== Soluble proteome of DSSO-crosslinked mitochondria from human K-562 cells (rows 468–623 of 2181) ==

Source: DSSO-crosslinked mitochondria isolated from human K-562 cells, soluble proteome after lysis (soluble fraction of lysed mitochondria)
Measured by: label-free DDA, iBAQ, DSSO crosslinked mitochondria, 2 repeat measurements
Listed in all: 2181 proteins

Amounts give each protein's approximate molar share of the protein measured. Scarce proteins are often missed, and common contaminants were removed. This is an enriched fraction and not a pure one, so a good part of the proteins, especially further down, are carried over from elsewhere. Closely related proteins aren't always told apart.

gene_name	protein_id	abundance (%)	annotated_in
NADK2	Q4G0N4	0.025	mitochondrion
SLC35A4	L0R6Q1	0.025	mitochondrion
SPRYD7	Q5W111	0.025	
FAM136A	Q96C01	0.025	
TBL2	Q9Y4P3	0.024	
POFUT1	Q9H488	0.024	endoplasmic reticulum
EIF5A/EIF5AL1	P63241	0.024	cytoplasm and nucleus
RCN1	Q15293	0.024	endoplasmic reticulum
HMGCL	P35914	0.024	mitochondrion and peroxisome
LETM1	O95202	0.024	mitochondrion
SEC22B	O75396	0.024	endoplasmic reticulum and Golgi
RAN	P62826	0.024	nucleus and cytoplasm
NIPSNAP1	Q9BPW8	0.024	mitochondrion
SLC25A10	Q9UBX3	0.024	mitochondrion
VAT1	Q99536	0.024	cytoplasm and mitochondrion
PTPN1	P18031	0.024	endoplasmic reticulum
PGK1	P00558	0.024	cytoplasm and cytosol
MICOS13	Q5XKP0	0.024	mitochondrion
GALNT2	Q10471	0.023	Golgi and secreted
ATP1B3	P54709	0.023	apical cell membrane and basolateral cell membrane
MT-CO2	P00403	0.023	mitochondrion
RPS20	P60866	0.023	cytoplasm
POR	P16435	0.023	endoplasmic reticulum
ECI2	O75521	0.023	mitochondrion and peroxisome
RPL36A/RPL36AL	P83881	0.023	cytoplasm
SUPV3L1	Q8IYB8	0.023	nucleus and mitochondrion
ACSF3	Q4G176	0.023	mitochondrion
OCIAD1	Q9NX40	0.023	endosome
CYC1	P08574	0.023	mitochondrion
MRPS14	O60783	0.023	mitochondrion
EMD	P50402	0.023	nucleus
NUCB2	P80303	0.023	Golgi and membrane
MRPL34	Q9BQ48	0.023	mitochondrion
PC	P11498	0.023	mitochondrion
MMUT	P22033	0.022	mitochondrion and cytoplasm
TMED10	P49755	0.022	endoplasmic reticulum and Golgi
CHCHD3	Q9NX63	0.022	mitochondrion and cytoplasm
RPS24	P62847	0.022	cytoplasm and nucleus
TOMM22	Q9NS69	0.022	mitochondrion
TOMM5	Q8N4H5	0.022	mitochondrion
STOML2	Q9UJZ1	0.022	cell membrane and mitochondrion
ISCU	Q9H1K1	0.022	mitochondrion and cytoplasm
DARS2	Q6PI48	0.022	mitochondrion
NDUFAF3	Q9BU61	0.022	nucleus and mitochondrion
CHID1	Q9BWS9	0.022	secreted and lysosome
SEPTIN7	Q16181	0.022	cytoplasm and chromosome
PUS1	Q9Y606	0.022	mitochondrion and nucleus
RALA	P11233	0.022	cell membrane and cleavage furrow
MINPP1	Q9UNW1	0.021	endoplasmic reticulum and secreted
CDC42SE2	Q9NRR3	0.021	cytoplasm and cytoskeleton
FASTKD2	Q9NYY8	0.021	mitochondrion
MPST	P25325	0.021	cytoplasm and mitochondrion
PLOD3	O60568	0.021	rough endoplasmic reticulum and endoplasmic reticulum
CAT	P04040	0.021	peroxisome
RPS10/RPS10P5	P46783	0.021	cytoplasm and nucleus
AARS2	Q5JTZ9	0.021	mitochondrion
ALDH9A1	P49189	0.021	cytoplasm and cytosol
HSD17B12	Q53GQ0	0.021	endoplasmic reticulum
AFG3L2	Q9Y4W6	0.021	mitochondrion
ZMPSTE24	O75844	0.021	endoplasmic reticulum and nucleus
DNAJC3	Q13217	0.021	endoplasmic reticulum
TOMM6	Q96B49	0.021	mitochondrion
RPS13	P62277	0.021	cytoplasm and nucleus
RAB21	Q9UL25	0.021	endoplasmic reticulum and Golgi
ERLIN2	O94905	0.021	endoplasmic reticulum
MRPL38	Q96DV4	0.021	mitochondrion
BCAT2	O15382	0.021	mitochondrion
NUCB1	Q02818	0.02	Golgi and cytoplasm
GSTP1	P09211	0.02	cytoplasm and mitochondrion
GLB1	P16278	0.02	lysosome and cytoplasm
IMMT	Q16891	0.02	mitochondrion
MICOS10	Q5TGZ0	0.02	mitochondrion
TGFB1	P01137	0.02	secreted and extracellular space
RPL38	P63173	0.02	cytoplasm
PAM16	Q9Y3D7	0.02	mitochondrion
GATC	O43716	0.02	mitochondrion
SARS2	Q9NP81	0.02	mitochondrion
SUB1	P53999	0.02	nucleus
RPN2	P04844	0.02	endoplasmic reticulum
RPS3	P23396	0.02	cytoplasm and nucleus
SLC25A13	Q9UJS0	0.02	mitochondrion
CDC42	P60953	0.02	cell membrane and cytoplasm
GUSB	P08236	0.019	lysosome
KRT8	P05787	0.019	cytoplasm and nucleus
GARS1	P41250	0.019	cytoplasm and cell projection
RDH11	Q8TC12	0.019	endoplasmic reticulum
TFPI	P10646	0.019	secreted and microsome membrane
GUK1	Q16774	0.019	photoreceptor inner segment and cytoplasm
TM9SF3	Q9HD45	0.019	membrane
LIN7C	Q9NUP9	0.019	cell membrane and basolateral cell membrane
TIMM10	P62072	0.019	mitochondrion
TMEM109	Q9BVC6	0.019	nucleus and endoplasmic reticulum
CNPY3	Q9BT09	0.019	endoplasmic reticulum
CD99	P14209	0.018	membrane
CPT2	P23786	0.018	mitochondrion
EBP	Q15125	0.018	endoplasmic reticulum and nucleus
SPRYD4	Q8WW59	0.018	
ATP6AP1	Q15904	0.018	endoplasmic reticulum and cytoplasmic vesicle
SEC61G	P60059	0.018	endoplasmic reticulum
NCLN	Q969V3	0.018	endoplasmic reticulum
HTATIP2	Q9BUP3	0.018	cytoplasm
TPI1	P60174	0.018	cytoplasm
MRPL4	Q9BYD3	0.018	mitochondrion
HSD17B11	Q8NBQ5	0.018	endoplasmic reticulum and lipid droplet
DNAJC19	Q96DA6	0.018	mitochondrion
CYB5B	O43169	0.018	mitochondrion
RPS7	P62081	0.018	cytoplasm and cytoskeleton
TACO1	Q9BSH4	0.018	mitochondrion
CCDC47	Q96A33	0.018	endoplasmic reticulum and rough endoplasmic reticulum membrane
HIGD2A	Q9BW72	0.018	mitochondrion
OXSM	Q9NWU1	0.018	mitochondrion
NNT	Q13423	0.017	mitochondrion
UQCRH	P07919	0.017	mitochondrion
NDUFS5	O43920	0.017	mitochondrion
MRPL32	Q9BYC8	0.017	mitochondrion
GSR	P00390	0.017	mitochondrion and cytoplasm
LMAN2	Q12907	0.017	endoplasmic reticulum and Golgi
YWHAE	P62258	0.017	nucleus and cytoplasm
COA4	Q9NYJ1	0.017	mitochondrion
CISD1	Q9NZ45	0.017	mitochondrion
FKBP8	Q14318	0.017	mitochondrion
PPOX	P50336	0.017	mitochondrion
NDUFA6	P56556	0.017	mitochondrion
NPC2	P61916	0.017	secreted and endoplasmic reticulum
LAMTOR4	Q0VGL1	0.017	lysosome
P3H1	Q32P28	0.017	endoplasmic reticulum and secreted
ATP6V1E1	P36543	0.017	apical cell membrane and cytoplasmic vesicle
NARS2	Q96I59	0.017	mitochondrion
THEM4	Q5T1C6	0.017	cell membrane and cell projection
NDUFA12	Q9UI09	0.017	mitochondrion
MRPL33	O75394	0.017	mitochondrion
RPS15A	P62244	0.017	cytoplasm and nucleus
NUDT19	A8MXV4	0.017	peroxisome
CDC42SE1	Q9NRR8	0.017	cytoplasm and cytoskeleton
MGST2	Q99735	0.017	endoplasmic reticulum and microsome membrane
MTCH2	Q9Y6C9	0.016	mitochondrion
DNAJC10	Q8IXB1	0.016	endoplasmic reticulum
TIMM8A	O60220	0.016	mitochondrion
COX20	Q5RI15	0.016	mitochondrion
MRPL3	P09001	0.016	mitochondrion
PLOD2	O00469	0.016	rough endoplasmic reticulum membrane
NPM1	P06748	0.016	nucleus and nucleolus
COX17	Q14061	0.016	mitochondrion and cytoplasm
MRM3	Q9HC36	0.016	mitochondrion
F11R	Q9Y624	0.016	cell junction and tight junction
NOMO2/NOMO3	Q5JPE7	0.016	endoplasmic reticulum
MRPS18A	Q9NVS2	0.016	mitochondrion
NAXE	Q8NCW5	0.016	mitochondrion and secreted
OSTC	Q9NRP0	0.016	endoplasmic reticulum and membrane
SNAP23	O00161	0.016	cell membrane and synapse
MRPS12	O15235	0.016	mitochondrion
ATP6V1B2	P21281	0.016	apical cell membrane and melanosome
MRPL28	Q13084	0.016	mitochondrion
MYL12A/MYL12B	P19105	0.016	
KRT18	P05783	0.016	nucleus and cytoplasm
NDUFA10	O95299	0.016	mitochondrion